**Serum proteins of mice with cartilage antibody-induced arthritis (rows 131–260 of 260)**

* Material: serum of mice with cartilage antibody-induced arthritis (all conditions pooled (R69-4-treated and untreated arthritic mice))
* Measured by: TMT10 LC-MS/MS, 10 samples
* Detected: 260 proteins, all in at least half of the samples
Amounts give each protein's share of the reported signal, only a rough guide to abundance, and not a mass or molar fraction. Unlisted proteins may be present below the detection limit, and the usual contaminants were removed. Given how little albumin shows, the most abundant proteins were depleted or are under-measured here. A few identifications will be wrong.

* Alpha-1-antitrypsin 1-3 (Serpina1c) [Q00896]  0.096%
* Apolipoprotein D (Apod) [P51910]  0.096%
* Angiotensinogen (Agt) [P11859]  0.095%
* Mannose-binding protein A (Mbl1) [P39039]  0.093%
* Selenoprotein P (Selenop) [P70274]  0.092%
* Thrombospondin-4 (Thbs4) [Q9Z1T2]  0.091%
* Hepatocyte growth factor activator serine protease (Hgfac) [Q9R098]  0.087%
* Major urinary protein 3 (Mup3) [P04939]  0.085%
* Immunoglobulin J chain (Jchain) [P01592]  0.079%
* Vitamin K-dependent protein Z (Proz) [Q9CQW3]  0.075%
* Fibronectin type-III domain-containing protein (Lifr) [Q3UKU5]  0.074%
* Interferon alpha/beta receptor 2 (Ifnar2) [O35664]  0.072%
* Coagulation factor IX (F9) [P16294]  0.066%
* Complement C1q subcomponent subunit A (C1qa) [P98086]  0.066%
* Immunoglobulin heavy variable 1-82 (Ighv1-82) [A0A0B4J1J7]  0.065%
* Fructose-bisphosphate aldolase A (Aldoa) [P05064]  0.059%
* Lactotransferrin (Ltf) [P08071]  0.058%
* Extracellular matrix protein 1 (Ecm1) [Q61508]  0.054%
* Complement factor H-related 1 (Cfhr1) [Q61406]  0.053%
* Carbonic anhydrase 2 (Ca2) [P00920]  0.051%
* Immunoglobulin heavy variable 4-1 (Ighv4-1) [A0A075B5R5]  0.051%
* Fibrinogen-like protein 1 (Fgl1) [Q71KU9]  0.051%
* Rap guanine nucleotide exchange factor 2 (Rapgef2) [Q8CHG7]  0.05%
* von Willebrand factor (Vwf) [Q8CIZ8]  0.049%
* Immunoglobulin heavy variable 7-1 (Ighv7-1) [A0A075B5S2]  0.048%
* Macrophage colony-stimulating factor 1 receptor (Csf1r) [P09581]  0.047%
* Alpha-amylase 1 (Amy1) [P00687]  0.047%
* Immunoglobulin kappa variable 8-28 (Igkv8-28) [A0A075B5N3]  0.047%
* Ficolin-1 (Fcn1) [O70165]  0.046%
* Ig kappa chain V-V region HP 93G7 (Igkv10-96) [P01645]  0.046%
* Apolipoprotein C-II (Apoc2) [Q05020]  0.045%
* CP3-10 light chain variable region (CP3-10VL) [B5UB65]  0.045%
* Serum amyloid A protein (Saa2) [Q8R3T4]  0.043%
* Platelet-activating factor acetylhydrolase (Pla2g7) [Q60963]  0.043%
* Immunoglobulin heavy variable 1-22 (Ighv1-22) [A0A075B5U7]  0.042%
* Ighg2b [A0A0F7R1P3]  0.041%
* Vitamin K-dependent protein S (Pros1) [Q08761]  0.041%
* Immunoglobulin kappa variable 3-1 (Igkv3-1) [A0A075B5P1]  0.041%
* Immunoglobulin heavy variable V9-3 (Ighv9-3) [A0A0B4J1J5]  0.041%
* Coagulation factor XIII A chain (F13a1) [Q8BH61]  0.04%
* Ig lambda-3 chain C region (Iglc3/Iglc2) [P01845]  0.039%
* Angiotensin-converting enzyme (Ace) [P09470]  0.039%
* Apolipoprotein N (Apon) [G3X9D6]  0.039%
* ENSMUSG00000076577 protein (Igkv8-30) [Q52L64]  0.039%
* Platelet factor 4 (Pf4) [Q9Z126]  0.038%
* Ig-like domain-containing protein (Q5XFY8)  0.036%
* Complement C1q subcomponent subunit C (C1qc) [Q02105]  0.036%
* Thymosin beta-4 (Tmsb4x/Tmsb10) [P20065]  0.036%
* EGF-containing fibulin-like extracellular matrix protein 1 (Efemp1) [Q8BPB5]  0.035%
* Lipopolysaccharide-binding protein (Lbp) [Q61805]  0.033%
* Immunoglobulin kappa variable 6-15 (Igkv6-15) [A0A140T8M5]  0.033%
* Immunoglobulin heavy variable 5-6 (Ighv5-6) [A0A075B5Q0]  0.033%
* Pterin-mimicking anti-idiotope kappa chain variable region (Q920E9)  0.032%
* Anti-CD30 moab Ki-4 scFv (A2IXM7)  0.031%
* Complement C2 (C2) [P21180]  0.031%
* Proteasome subunit alpha type-7 (Psma7) [Q9Z2U0]  0.03%
* Prenylcysteine oxidase 1 (Pcyox1) [Q9CQF9]  0.03%
* Immunoglobulin kappa variable 17-127 (Igkv17-127) [A0A075B5J9]  0.029%
* Proteasome subunit beta type-1 (Psmb1) [O09061]  0.029%
* Cathepsin B (Ctsb) [P10605]  0.028%
* ScFv 6H8 protein (scFv 6H8) [Q7TQM2]  0.028%
* Hepatocyte growth factor-like protein (Mst1) [P26928]  0.028%
* Metalloproteinase inhibitor 3 (Timp3) [P39876]  0.027%
* Thyroxine-binding globulin (Serpina7) [P61939]  0.026%
* Fibulin-1 (Fbln1) [Q08879]  0.026%
* Alpha-2-macroglobulin-P (A2m) [Q6GQT1]  0.026%
* Pyrethroid hydrolase Ces2e (Ces2e) [Q8BK48]  0.025%
* Bridge-like lipid transfer protein family member 1 (Bltp1) [A2AAE1]  0.024%
* Immunoglobulin heavy variable V1-18 (Ighv1-18) [A0A0A6YXN4]  0.024%
* Immunoglobulin kappa variable 5-39 (Igkv5-39) [A0A075B5M7]  0.024%
* Di-N-acetylchitobiase (Ctbs) [Q8R242]  0.023%
* Osteopontin (Spp1) [P10923]  0.023%
* Ig gamma-1 chain C region secreted form (Ighg1) [P01868]  0.022%
* Major urinary protein 11 (Mup11/Mup6/Mup18) [P04938]  0.022%
* Ig kappa chain V-II region 26-10 (IgG1) [P01631]  0.021%
* Immunoglobulin kappa chain variable 12-41 (Igkv12-41) [P01635]  0.021%
* Apolipoprotein C-IV (Apoc4) [Q61268]  0.021%
* Mannosyl-oligosaccharide 1,2-alpha-mannosidase IA (Man1a1) [P45700]  0.02%
* Biotinidase (Btd) [Q8CIF4]  0.019%
* Apolipoprotein F (Apof) [Q91V80]  0.019%
* Triosephosphate isomerase (Tpi1) [P17751]  0.017%
* Immunoglobulin heavy variable 14-2 (Ighv14-2) [A0A075B5R7]  0.017%
* Ig kappa chain V-VI region J539 (Igkv4-86) [P01679]  0.017%
* Ig kappa chain V-VI region NQ5-78.2.6 (Igkv4-70) [P04944]  0.016%
* Proteasome subunit alpha type-1 (Psma1) [Q9R1P4]  0.016%
* Proteasome subunit alpha type-3 (Psma3) [O70435]  0.016%
* Immunoglobulin heavy variable 5-16 (Ighv5-16) [A0A075B5R0]  0.015%
* Transforming growth factor-beta-induced protein ig-h3 (Tgfbi) [P82198]  0.015%
* Cystatin E/M (Cst6) [Q9D1B1]  0.015%
* Coagulation factor VII (F7) [P70375]  0.015%
* Immunoglobulin kappa variable 4-57 (Igkv4-57) [A0A0A6YYE7]  0.014%
* Endoplasmic reticulum chaperone BiP (Hspa5) [P20029]  0.014%
* Apolipoprotein A-V (Apoa5) [Q8C7G5]  0.014%
* Neutrophil gelatinase-associated lipocalin (Lcn2) [P11672]  0.014%
* Immunoglobulin kappa variable 12-98 (Igkv12-98) [A0A0G2JGF9]  0.014%
* Fructose-bisphosphate aldolase B (Aldob) [Q91Y97]  0.014%
* Intercellular adhesion molecule 1 (Icam1) [P13597]  0.014%
* Immunoglobulin kappa chain variable 9-124 (Igkv9-124) [A0A075B5K2]  0.013%
* Chymotrypsin-like elastase family member 1 (Cela1) [Q91X79]  0.013%
* SPARC-like protein 1 (Sparcl1) [P70663]  0.013%
* Serglycin (Srgn) [P13609]  0.012%
* Adhesion G protein-coupled receptor F5 (Adgrf5) [G5E8Q8]  0.012%
* Beta-2-microglobulin (H2-Q4) [Q8HWB2]  0.012%
* 14-3-3 protein zeta/delta (Ywhaz) [P63101]  0.012%
* Periostin (Postn) [Q62009]  0.011%
* Tetranectin (Clec3b) [P43025]  0.011%
* Peptidase inhibitor 16 (Pi16) [Q9ET66]  0.011%
* Immunoglobulin heavy variable V8-12 (Ighv8-12) [A0A0G2JDE1]  0.01%
* Platelet glycoprotein V (Gp5) [O08742]  0.0092%
* Heat shock cognate 71 kDa protein (Hspa8) [P63017]  0.0089%
* Prosaposin (Psap) [Q8BFQ1]  0.0087%
* Calreticulin (Calr) [P14211]  0.0087%
* Proteasome subunit alpha type-6 (Psma6) [Q9QUM9]  0.0085%
* Ig heavy chain V region PJ14 (Ighv2-9-1) [P01820]  0.0074%
* Murinoglobulin-2 (Mug2) [P28666]  0.0071%
* Extracellular superoxide dismutase [Cu-Zn] (Sod3) [O09164]  0.0065%
* Immunoglobulin kappa variable 16-104 (Igkv16-104) [A0A0B4J1I1]  0.0064%
* Proteasome subunit alpha type-2 (Psma2) [P49722]  0.0063%
* Fumarylacetoacetase (Fah) [P35505]  0.006%
* Cathepsin Z (Ctsz) [Q9WUU7]  0.0058%
* Trem-like transcript 1 protein (Treml1) [Q8K558]  0.0057%
* Immunoglobulin heavy variable 1-69 (Ighv1-69) [A0A0G2JFS5]  0.0055%
* Multimerin-1 (Mmrn1) [B2RPV6]  0.0049%
* Peroxiredoxin-2 (Prdx2) [Q61171]  0.0045%
* Plastin-2 (Lcp1) [Q61233]  0.0045%
* Monocyte differentiation antigen CD14 (Cd14) [P10810]  0.0039%
* L-selectin (Sell) [P18337]  0.0028%
* Heat shock protein HSP 90-beta (Hsp90ab1/Hsp90aa1) [P11499]  0.0017%
* Proteasome subunit alpha type-4 (Psma4) [Q9R1P0]  0.0013%
* Pancreatic alpha-amylase 2a5 (Amy2a5) [P00688]  0.0008%